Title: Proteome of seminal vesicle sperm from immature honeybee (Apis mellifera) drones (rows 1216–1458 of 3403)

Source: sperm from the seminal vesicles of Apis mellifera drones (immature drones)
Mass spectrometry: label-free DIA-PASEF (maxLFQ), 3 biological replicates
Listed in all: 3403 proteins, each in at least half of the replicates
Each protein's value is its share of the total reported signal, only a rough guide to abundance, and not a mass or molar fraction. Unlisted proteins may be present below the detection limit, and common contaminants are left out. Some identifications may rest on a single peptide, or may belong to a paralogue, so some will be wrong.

1216. 552180 – Cob(I)yrinic acid a,c-diamide adenosyltransferase, mitochondrial: 130 ppm
1217. LOC410087 – Uncharacterized protein LOC410087: 130 ppm
1218. A0A7M7RBD1 – Translocon-associated protein subunit delta: 130 ppm
1219. 100577825 – Uncharacterized protein LOC100577825: 130 ppm
1220. 726816 – RuvB-like helicase: 130 ppm
1221. LOC100578233 – Dynein regulatory complex protein 1 isoform X1: 130 ppm
1222. LOC412323 – Stomatin-like protein 2, mitochondrial: 130 ppm
1223. LOC413260 – Neuroligin-4, Y-linked isoform X1: 130 ppm
1224. TpnCIIa – Troponin C type IIa: 130 ppm
1225. 552494 – Ribosomal protein L37: 130 ppm
1226. LOC726187 – AP complex subunit beta: 120 ppm
1227. LOC408594 – Triple functional domain protein isoform X1: 120 ppm
1228. LOC724750 – ER membrane protein complex subunit 10: 120 ppm
1229. 726545 – Sialin-like: 120 ppm
1230. LOC726615 – Meiosis-specific nuclear structural protein 1: 120 ppm
1231. LOC412774 – Uncharacterized protein LOC412774 isoform X2: 120 ppm
1232. LOC100576242 – Cilia- and flagella-associated protein 91: 120 ppm
1233. LOC724211 – Cytochrome P450 9e2: 120 ppm
1234. A0A7M7GM02 – Sialomucin core protein 24: 120 ppm
1235. A0A7M7SRM2 – MICOS complex subunit MIC19: 120 ppm
1236. LOC725551 – High mobility group protein DSP1: 120 ppm
1237. LOC409665 – Uncharacterized protein LOC409665 isoform X10: 120 ppm
1238. 408284 – Mitochondrial import receptor subunit TOM40 homolog 1: 120 ppm
1239. A0A7M7GNN6 – Secretory carrier-associated membrane protein: 120 ppm
1240. LOC100578998 – Ciliogenesis-associated TTC17-interacting protein: 120 ppm
1241. 725365 – Probable phosphatase phospho2: 120 ppm
1242. 552410 – V-type proton ATPase subunit: 120 ppm
1243. 410289 – Paraplegin: 120 ppm
1244. LOC725581 – Anion exchange protein: 120 ppm
1245. 550710 – Serine/threonine-protein phosphatase: 120 ppm
1246. A0A7M7M5K3 – Coatomer subunit zeta: 120 ppm
1247. A0A7M7IJP4 – Ubiquitin carboxyl-terminal hydrolase: 120 ppm
1248. LOC409880 – 26S proteasome non-ATPase regulatory subunit 12: 120 ppm
1249. A0A7M7GAJ2 – Synaptic functional regulator FMR1 isoform X4: 120 ppm
1250. LOC412414 – FAS-associated factor 2: 120 ppm
1251. A0A7M7TFZ8 – Isocitrate dehydrogenase: 120 ppm
1252. A0A7M7GW27 – Transcription initiation factor TFIID subunit 12 isoform X3: 120 ppm
1253. A0A7M7GVY3 – Protein RER1: 120 ppm
1254. LOC410211 – Four and a half LIM domains protein 2 isoform X7: 120 ppm
1255. 726762 – Facilitated trehalose transporter Tret1: 120 ppm
1256. 724125 – Small ribosomal subunit protein uS7m: 120 ppm
1257. 409267 – Alpha-1,4 glucan phosphorylase: 120 ppm
1258. LOC551215 – Uncharacterized protein LOC551215 isoform X3: 120 ppm
1259. LOC550921 – Ubiquitin-like protein: 120 ppm
1260. LOC551562 – Dynein beta chain, ciliary: 120 ppm
1261. 551273 – Lysosomal Pro-X carboxypeptidase: 120 ppm
1262. LOC725383 – Large ribosomal subunit protein eL38: 120 ppm
1263. LOC727156 – Vesicle transport protein USE1: 120 ppm
1264. H9KQJ7 – Omega-conotoxin-like protein 1: 120 ppm
1265. Tret1 – Facilitated trehalose transporter Tret1: 120 ppm
1266. A0A7M7GX63 – Cell cycle control protein 50A isoform X1: 120 ppm
1267. A0A7M7H5N4 – Large ribosomal subunit protein uL11: 120 ppm
1268. LOC552568 – hydroxyacylglutathione hydrolase: 120 ppm
1269. LOC113219240 – Uncharacterized protein LOC113219240: 120 ppm
1270. 408349 – Mitochondrial inner membrane protein OXA1L: 120 ppm
1271. 411732 – Trimeric intracellular cation channel type 1B.1: 120 ppm
1272. 410172 – Translocating chain-associated membrane protein 1-like 1: 120 ppm
1273. 409299 – Adenylosuccinate synthetase: 120 ppm
1274. A0A7M7IMA1 – Mitoferrin-1 isoform X2: 120 ppm
1275. LOC726314 – Protein SCO2 homolog, mitochondrial: 120 ppm
1276. LOC551902 – Metaxin-1: 120 ppm
1277. LOC550955 – Gamma-glutamylcyclotransferase family protein: 120 ppm
1278. LOC100576584 – Leucine-rich repeat-containing protein 74B: 120 ppm
1279. LOC410416 – Uncharacterized protein LOC410416: 120 ppm
1280. 411147 – AP-2 complex subunit alpha: 120 ppm
1281. LOC409802 – Proteasome subunit alpha type: 120 ppm
1282. LOC411769 – Kinesin-like protein: 120 ppm
1283. A0A7M7H1H6 – Nascent polypeptide-associated complex subunit alpha isoform X2: 120 ppm
1284. LOC100576932 – Uncharacterized protein LOC100576932: 120 ppm
1285. 411832 – Translationally-controlled tumor protein homolog: 120 ppm
1286. LOC409888 – Uncharacterized protein LOC409888 isoform X1: 120 ppm
1287. LOC413693 – Cilia- and flagella-associated protein 251: 120 ppm
1288. A0A7M7LQJ3 – 15-hydroxyprostaglandin dehydrogenase: 120 ppm
1289. 726509 – Protein FRA10AC1: 120 ppm, seen in 2 of 3
1290. LOC410158 – Adenylyl cyclase-associated protein: 120 ppm
1291. LOC551261 – Calcium-transporting ATPase: 120 ppm
1292. LOC100577027 – DNA repair protein XRCC1: 120 ppm
1293. A0A7M7R8S1 – NEDD4 family-interacting protein 1-like: 120 ppm
1294. LOC409366 – Integral membrane protein 2: 120 ppm
1295. A0A7M7GML4 – Tropomodulin: 120 ppm
1296. A0A7M7R5M5 – Inositol-1-monophosphatase: 120 ppm
1297. LOC552573 – Oxysterol-binding protein: 120 ppm
1298. LOC552803 – Adenosine 5'-monophosphoramidase HINT3: 120 ppm
1299. LOC411046 – Serine/threonine-protein phosphatase: 110 ppm
1300. LOC727452 – Sorting nexin: 110 ppm
1301. LOC551725 – Importin-7: 110 ppm
1302. LOC409091 – Neurotrimin: 110 ppm
1303. LOC413578 – U2 snRNP-associated SURP motif-containing protein: 110 ppm
1304. LOC725426 – Uncharacterized protein LOC725426 isoform X1: 110 ppm
1305. 412276 – Epimerase family protein SDR39U1: 110 ppm
1306. 413691 – Condensin complex subunit 3: 110 ppm
1307. A0A7M7GRX5 – Protein DDI1 homolog 2 isoform X2: 110 ppm
1308. A0A7M7IJ00 – Leucine-rich repeat flightless-interacting protein 2: 110 ppm, seen in 2 of 3
1309. LOC107964419 – Uncharacterized protein LOC107964419 isoform X2: 110 ppm
1310. LOC552314 – Glutathione S-transferase theta-3: 110 ppm
1311. A0A7M7GY36 – Spidroin-2 isoform X5: 110 ppm
1312. A0A7M7GZV2 – Tyrosine hydroxylase isoform X1: 110 ppm
1313. A0A7M7FZY7 – Mitochondrial carrier homolog 2 isoform X2: 110 ppm
1314. A0A8U0WQC3 – Odorant binding protein 14 precursor: 110 ppm
1315. 552343 – Electron transfer flavoprotein-ubiquinone oxidoreductase: 110 ppm
1316. 552639 – Acylphosphatase: 110 ppm
1317. A0A7M7LTK5 – ATP-dependent zinc metalloprotease YME1 homolog isoform X2: 110 ppm
1318. LOC410398 – Insulin-like growth factor 2 mRNA-binding protein 1 isoform X2: 110 ppm
1319. 726043 – Leucine-rich repeat-containing protein 57: 110 ppm
1320. LOC413792 – Nucleoprotein TPR isoform X1: 110 ppm
1321. 550914 – DNA ligase 1: 110 ppm
1322. LOC412231 – Trans-1,2-dihydrobenzene-1,2-diol dehydrogenase: 110 ppm
1323. 552701 – NAD-dependent protein deacylase: 110 ppm
1324. LOC726883 – CD109 antigen isoform X1: 110 ppm
1325. LOC102655493 – Cilia-and flagella-associated protein 96: 110 ppm
1326. A0A7M7GX32 – Vacuolar protein sorting-associated protein 16 homolog: 110 ppm
1327. 411729 – Transporter: 110 ppm
1328. LOC552266 – 40S ribosomal protein S12: 110 ppm
1329. LOC100576953 – Adenylate kinase 8: 110 ppm
1330. LOC725048 – Nodal modulator 3 isoform X1: 110 ppm
1331. LOC725068 – Dynein heavy chain, cytoplasmic isoform X5: 110 ppm
1332. A0A7M7GWM4 – 39S ribosomal protein L27, mitochondrial: 110 ppm
1333. A0A7M7GBG3 – 26S proteasome regulatory subunit 6B: 110 ppm
1334. LOC113218723 – Fibrous sheath CABYR-binding protein-like: 110 ppm
1335. 409115 – Dolichol-phosphate mannosyltransferase subunit 1: 110 ppm
1336. 551488 – Uncharacterized protein LOC551488: 110 ppm
1337. LOC113219228 – IQ motif-containing protein H-like: 110 ppm
1338. LOC113218565 – Cilia- and flagella-associated protein 43: 110 ppm
1339. A0A8U0Z5D1 – cGMP-dependent protein kinase: 110 ppm
1340. A0A7M7ILQ0 – Ras-related protein Rab-18-B: 110 ppm
1341. A0A7M7IQ10 – Obg-like ATPase 1: 110 ppm
1342. LOC551123 – RNA-binding protein Musashi homolog Rbp6 isoform X16: 110 ppm
1343. LOC727350 – Ceramide synthase 6: 110 ppm
1344. A0A7M6UMI7 – Armadillo segment polarity protein: 110 ppm
1345. ND1 – NADH-ubiquinone oxidoreductase chain 1: 110 ppm, seen in 2 of 3
1346. LOC409462 – Cyclin-dependent kinase 10: 110 ppm
1347. A0A7M7G0B0 – Synapse-associated protein 1 isoform X3: 110 ppm
1348. LOC551973 – Cleavage and polyadenylation specificity factor subunit 6: 110 ppm
1349. LOC725192 – Uncharacterized protein LOC725192 isoform X1: 110 ppm
1350. LOC724808 – Lactoylglutathione lyase: 110 ppm
1351. LOC551846 – Membralin isoform X2: 110 ppm
1352. LOC725623 – Heparanase isoform X1: 110 ppm
1353. LOC724719 – NADH dehydrogenase [ubiquinone] 1 beta subcomplex subunit 11, mitochondrial: 110 ppm
1354. LOC413423 – Hemicentin-1 isoform X3: 110 ppm
1355. LOC408565 – Zinc finger protein on ecdysone puffs isoform X2: 110 ppm
1356. 551250 – Microsomal triglyceride transfer protein large subunit: 110 ppm
1357. 409918 – Cullin-associated NEDD8-dissociated protein 1 isoform X1: 110 ppm
1358. 410148 – Carboxypeptidase Q: 110 ppm
1359. A0A7M7GVE3 – Protein transport protein SEC23: 110 ppm
1360. LOC410216 – Reticulocalbin-2: 110 ppm
1361. Syx1A – Syntaxin 1A: 110 ppm
1362. 724488 – Protein lethal(2)essential for life: 110 ppm
1363. 550806 – Coatomer subunit alpha: 110 ppm
1364. LOC413936 – Uncharacterized protein LOC413936 isoform X1: 110 ppm
1365. 551986 – deoxyribose-phosphate aldolase: 110 ppm
1366. LOC100576115 – Carbonic anhydrase 2-like: 110 ppm
1367. LOC411371 – Microtubule-associated protein RP/EB family member 1 isoform X3: 110 ppm
1368. LOC724700 – Transferase CAF17 homolog, mitochondrial: 110 ppm
1369. LOC411896 – Prolyl endopeptidase: 110 ppm
1370. 727262 – Derlin: 110 ppm
1371. A0A7M7MT76 – PAT complex subunit CCDC47: 110 ppm
1372. LOC726908 – Vacuolar protein sorting-associated protein 13 isoform X3: 110 ppm
1373. LOC726414 – Protein windpipe: 110 ppm
1374. LOC100577014 – Uncharacterized protein LOC100577014: 110 ppm
1375. 413275 – Cytoplasmic phosphatidylinositol transfer protein 1: 110 ppm
1376. 551785 – 6-phosphogluconolactonase: 100 ppm
1377. LOC408867 – Alpha,alpha-trehalose-phosphate synthase: 100 ppm
1378. A0A7M6UVP7 – 5-demethoxyubiquinone hydroxylase, mitochondrial: 100 ppm
1379. 411013 – phosphatidylinositol-3-phosphatase: 100 ppm
1380. 412832 – Structural maintenance of chromosomes protein: 100 ppm, seen in 2 of 3
1381. LOC412104 – Trafficking protein particle complex subunit 8 isoform X2: 100 ppm
1382. LOC412810 – V-type proton ATPase subunit a: 100 ppm
1383. 727026 – Cytochrome c oxidase copper chaperone: 100 ppm
1384. 412076 – Vacuolar protein-sorting-associated protein 36: 100 ppm
1385. LOC107964838 – Probable uridine nucleosidase 2: 100 ppm
1386. LOC724510 – Neuropathy target esterase sws: 100 ppm
1387. 727128 – Large ribosomal subunit protein eL34: 100 ppm
1388. 412759 – Dynein regulatory complex protein 8 isoform X1: 100 ppm
1389. LOC100578129 – Kinesin-like protein KIN-7I: 100 ppm
1390. 552723 – Transmembrane 9 superfamily member: 100 ppm
1391. LOC552228 – Renin receptor isoform X2: 100 ppm
1392. A0A7M7SRW1 – NADH dehydrogenase [ubiquinone] 1 alpha subcomplex assembly factor 2: 100 ppm
1393. 100576532 – Uncharacterized protein LOC100576532: 100 ppm
1394. A0A7M7ISN6 – Phospholipid phosphatase 6 isoform X1: 100 ppm
1395. LOC551549 – Transmembrane 9 superfamily member: 100 ppm
1396. 411897 – phosphoglucomutase (alpha-D-glucose-1,6-bisphosphate-dependent): 100 ppm
1397. LOC102654653 – Dihydropyrimidinase isoform X2: 100 ppm
1398. LOC410960 – Myosin-IB isoform X3: 100 ppm
1399. LOC725598 – Cilia- and flagella-associated protein 157: 100 ppm
1400. A0A7M7R585 – 40S ribosomal protein S24: 100 ppm
1401. LOC100577764 – small monomeric GTPase: 100 ppm
1402. LOC725689 – Golgin subfamily A member 4: 100 ppm
1403. LOC412491 – Double-stranded RNA-specific editase 1 isoform X2: 100 ppm
1404. LOC100577846 – Uncharacterized protein PFB0765w: 100 ppm
1405. LOC724611 – Tubulin glycylase 3A isoform X2: 100 ppm
1406. LOC100577749 – Uncharacterized protein LOC100577749: 100 ppm
1407. 725550 – Proteasome activator complex subunit 4A: 100 ppm
1408. 551768 – Endoplasmic reticulum transmembrane protein: 100 ppm
1409. 551329 – ATPase family AAA domain-containing protein 3A homolog: 100 ppm
1410. LOC408797 – nidogen-2: 100 ppm
1411. 411542 – Signal recognition particle receptor subunit alpha homolog: 100 ppm
1412. LOC413627 – Regucalcin: 100 ppm
1413. LOC413305 – Lysophospholipid acyltransferase 7: 100 ppm
1414. LOC413912 – Constitutive coactivator of PPAR-gamma-like protein 1: 100 ppm
1415. LOC552142 – Latrophilin Cirl: 100 ppm
1416. LOC726736 – Laminin subunit beta-1 isoform X2: 99 ppm
1417. LOC552441 – Transmembrane protein 256 homolog: 99 ppm
1418. LOC413542 – polyribonucleotide nucleotidyltransferase: 99 ppm
1419. 551972 – Alpha-1,3/1,6-mannosyltransferase ALG2: 99 ppm
1420. LOC725420 – Transporter: 99 ppm
1421. LOC726240 – Globin-1: 99 ppm
1422. LOC551574 – Polymerase delta-interacting protein 2 isoform X1: 99 ppm
1423. LOC724587 – Nucleotide exchange factor SIL1: 98 ppm
1424. 408621 – ER membrane protein complex subunit 7: 98 ppm
1425. 102656491 – Signal peptidase complex subunit 1: 98 ppm
1426. 552123 – DDRGK domain-containing protein 1: 98 ppm
1427. LOC552077 – ER membrane protein complex subunit 1: 98 ppm
1428. A0A7M7R582 – S-phase kinase-associated protein 1: 98 ppm
1429. 413567 – L-xylulose reductase: 98 ppm
1430. LOC113219000 – Hydrocephalus-inducing protein homolog: 98 ppm
1431. 411515 – Large ribosomal subunit protein eL42: 98 ppm
1432. LOC409841 – Nuclear protein localization protein 4 homolog: 98 ppm
1433. LOC724919 – Mitochondrial amidoxime reducing component 2: 98 ppm
1434. LOC411789 – Protein krasavietz: 98 ppm
1435. 724631 – 60S ribosomal protein L29: 98 ppm
1436. LOC100578030 – Antitrypsin isoform X7: 98 ppm
1437. A0A7M7GAD5 – 60S ribosomal protein L27: 98 ppm
1438. LOC102655284 – Uncharacterized protein LOC102655284: 98 ppm
1439. LOC113218662 – LOW QUALITY PROTEIN: uncharacterized protein LOC113218662: 97 ppm
1440. Calpb – Calpain-B: 97 ppm
1441. LOC409474 – Laminin subunit gamma-1: 97 ppm
1442. A0A7M7RA87 – Sidoreflexin: 97 ppm
1443. 724346 – Protein cornichon homolog 4: 97 ppm
1444. LOC408976 – Glycogen synthase kinase-3 beta isoform X13: 97 ppm
1445. 409531 – NECAP-like protein CG9132 isoform X1: 97 ppm
1446. LOC100577030 – QRFP-like peptide receptor isoform X5: 97 ppm
1447. A0A7M7GU32 – RING-type domain-containing protein: 97 ppm
1448. A0A7M7GZH3 – Protein-L-isoaspartate O-methyltransferase: 97 ppm
1449. Q3LBA8 – Chemosensory protein 2: 96 ppm
1450. 413935 – Nucleolar protein 58: 96 ppm
1451. 410469 – Signal recognition particle receptor subunit beta: 96 ppm
1452. 551629 – isoleucine--tRNA ligase: 96 ppm
1453. LOC724965 – DnaJ homolog subfamily C member 5 isoform X1: 96 ppm
1454. LOC551395 – acetyl-CoA C-acetyltransferase: 96 ppm
1455. LOC102655897 – Uncharacterized protein LOC102655897: 95 ppm
1456. LOC725524 – Uncharacterized protein DDB_G0283697 isoform X2: 95 ppm
1457. 409473 – NADH dehydrogenase [ubiquinone] 1 alpha subcomplex subunit 8: 95 ppm
1458. LOC725106 – UDP-glucuronosyltransferase: 95 ppm